# PF3D7_1104400 Thioredoxin-like mero protein in Plasmodium falciparum [Q8IIV8]

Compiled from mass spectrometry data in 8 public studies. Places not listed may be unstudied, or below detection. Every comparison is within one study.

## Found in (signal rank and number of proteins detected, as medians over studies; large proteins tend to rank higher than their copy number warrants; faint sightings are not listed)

- cultured cells	rank 87 of 3500 (3 studies, 36 to 130)
- asexual blood stage (Plasmodium falciparum with Homo sapiens)	rank 150 of 5900 (1 study)
- gametocytes	rank 130 of 4300 (1 study)
- cultured cells (Plasmodium falciparum with Homo sapiens)	rank 220 of 2500 (1 study)
- stage V gametocytes	rank 440 of 2300 (1 study)

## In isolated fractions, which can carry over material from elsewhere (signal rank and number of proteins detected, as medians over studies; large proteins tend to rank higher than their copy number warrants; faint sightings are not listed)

- gametocytes, 35-45% sucrose fraction	rank 120 of 1700 (1 study)
- gametocytes, 45-60% sucrose fraction	rank 160 of 1700 (1 study)
- gametocytes, 25-35% sucrose fraction	rank 220 of 1600 (1 study)

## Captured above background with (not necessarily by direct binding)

- anti-FLAG pull-downs from stage V gametocytes of Plasmodium falciparum NF54/iGP2 | Pfs230-FLAG pull-down vs wild-type (untagged) pull-down | 2.5× (n=3)